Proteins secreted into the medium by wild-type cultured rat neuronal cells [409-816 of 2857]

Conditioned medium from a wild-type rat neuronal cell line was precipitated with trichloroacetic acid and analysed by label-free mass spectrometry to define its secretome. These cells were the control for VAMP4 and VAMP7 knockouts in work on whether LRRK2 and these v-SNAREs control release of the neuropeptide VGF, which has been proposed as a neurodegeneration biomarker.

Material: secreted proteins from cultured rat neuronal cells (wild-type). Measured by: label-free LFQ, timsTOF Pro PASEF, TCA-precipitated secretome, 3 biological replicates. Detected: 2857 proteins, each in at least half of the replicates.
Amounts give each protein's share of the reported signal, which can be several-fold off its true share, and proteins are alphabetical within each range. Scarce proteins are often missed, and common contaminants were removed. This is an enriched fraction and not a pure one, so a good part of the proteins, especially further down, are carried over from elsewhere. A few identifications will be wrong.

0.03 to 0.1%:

A0A0G2K1L8
A0A0G2K7X7
Ache
Aco1
Acp5
Acy1a
Adgrl1
Adipoq
Adk
Adss
Ahsa1
Akap9
Alcam
Aldh9a1
Anp32a
Anxa6
Ap1m1
Ap2m1
Aprt
Arcn1
Asl
Bag3
Blvra
Blvrb
Bpnt1
Bub3
C4
Cadps
Cant1
Capn1
Caprin1
Carhsp1
Cbln1
Cbx3
Ccnh
Cd63
Cdc37
Cfl2
Chid1
Ckb
Cndp2
Copa
Copb1
Copg1
Cpq
Csrp1
Cstb
Ctnna1
Ctnnd1
Ctps2
Cycs
Ddx1
Ddx17
Dhx15
Dhx9
Dpp3
Dtd1
Eef1d
Ehd1
Eif2s1
Eif3b
Eif3h
Emb
Eml2
Fam3c
Fubp1
G3bp1
Gars1
Gbe1
Glg1
Glrx3
Gm2a
Gnaq
Golgb1
Grn
Gsr
Gsta4
Gstp1
Hnrnpc
Hnrnpd
Hspa5
Il4r
Ilf3
Ipo7
Ipo9
Kazald1
Khdrbs1
Kpna1
Lancl2
Lap3
Lman1
Lta4h
Ltbp3
Lxn
Man2b1
Map1lc3b
Map6
Mapk1
Minpp1
Mlph
Mvd
Myh10
Myl6
Nap1l1
Nedd8
Nefm
Nisch
Nploc4
Nptn
Ntn1
Otud7b
P4hb
Pabpc1
Pcmt1
Pcnp
Pdcd6ip
Pdia3
Pfas
Pfkl
Pfkm
Pgm2l1
Picalm
Plec
Plpbp
Pls3
Prkar1a
Prpf8
Psma1
Psma7
Psmb4
Psmb6
Psmb9
Psmc1
Psmc6
Psmd12
Psmd3
Psmd5
Psme2
Ptgfrn
Ptk7
Ptpn11
Ptprf
Rab11b/Rab11a
Rab14
Rad23b
Ranbp1
Rangap1
Rars1
Rbbp7
Rbm3
Rbmxl1/Rbmxrtl/Rbmx
Rdx
Rnh1
Rpl10a
Rpl11
Rpl14
Rpl18
Rpl23
Rpl30
Rplp0
Rps13
Rps28
Rps3
Rps5
Rps6
Rps7
Rps9
Rpsa
RT1.Cg
Sars1
Scube1
Sdcbp
Sec23a
Septin8
Serbp1
Serpine1
Sf3b3
Sfpq
Slc1a4
Slc2a3
Slc39a10
Slc3a2
Snrpepl2
St13
Strap
Sub1
Syncrip
Syt1
Tcp1
Thop1
Thumpd1
Tmem132a
Tmem132e
Tpm3
Tpp2
Tpt1
Trim28
Tsn
Txnrd1
Uba2
Ube2i
Unc5c
Usp14
Vapa
Vcl
Vps26a
Vps26b
Vps29
Wars1
Wbp2
Xpo1
Ykt6

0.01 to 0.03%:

Abracl
Ace
Acyp1
Adh5
Adrm1
Afdn
Agfg1
Aimp1
Aldoc
Anp32b
Anxa5
Ap2a1
Ap2a2
Api5
Arfip1
Arvcf
Atp1b3
Atp2b4
Atp6v1c1
Atxn10
Brox
Btd
Cacybp
Camk2d
Capn2
Capza1
Capza2
Capzb
Cast
Cct7
Cd82
Cfh
Cfi
Cmpk1
Coro1b
Coro1c
Ctnnb1
Dars1
Denr
Dnase2
Dnm1
Dnm1l
Dnm2
Dock9
Dynll1/Dynll2
Dynlt1
Efna1
Eftud2
Eif3a
Eif3c
Eif3g
Eif3l
Eif3m
Eif4a2
Eif4e
Eif5
Enah
Eprs1
Etf1
Fh
Flot1
Fto
G3bp2
G6pdx
Gclm
Gla
Gna11
Gnas
Gnpda1
Gnptg
Gpx3/Gpx6
Grb2
Gstm7
H1-0
H2az1
Hars1
Hdgf
Heph
Hid1
Hmgcs1
Hnrnph1
Hnrnpl
Hnrnpu
Hspd1
Hspe1
Hsph1
Iah1
Igsf3
Ipo4
Itga3
Jup
Kars1
Loxl2
Lsr
Macroh2a1
Mapre1
Myo1c
Myo1d
Naca
Nampt
Naxe
Ncam2
Ndrg2
Nit2
Nmt1
Nono
Nqo1
Nrp1
Nsf
Nt5c2
Nucks1
Numa1
Otub1
Pacsin1
Pacsin2
Pafah1b3
Pdia6
Pdlim5
Pepd
Pgm1
Pgm2
Phpt1
Pin4
Pitpnb
Ppp2ca
Ppp2r2a
Ppp2r4
Ppt1
Prdx5
Prep
Prepl
Prkaca
Prps1
Psma4
Psmb7
Psmc3
Psmd1
Psmd6
Psme3
Ptma
Ptprn2
Rab10
Rab1A
Rap1b
Rap1gds1
Rbm8a
Ret
Rlc-a
Rnaset2
Rpl10
Rpl13
Rpl15
Rpl18a
Rpl21
Rpl24
Rpl32
Rpl7
Rpl9
Rps10
Rps14
Rps17
Rps18
Rps25
Rps27
RT1.46
Rtn3
Sae1
Septin11
Serping1
Sf1
Sf3a1
Sgsh
Shmt1
Sirpa
Snrnp70
Snrpn/Snrpb
Son
Spint1
Srsf1
Stc1
Sumo1
Syp
Tars1
Tbcb
Tln1
Tmpo
Tollip
Trim47
Tsnax
Ttll12
Ufd1
Ugp2
Uxs1
Vasp
Vps4b
Vwa5al1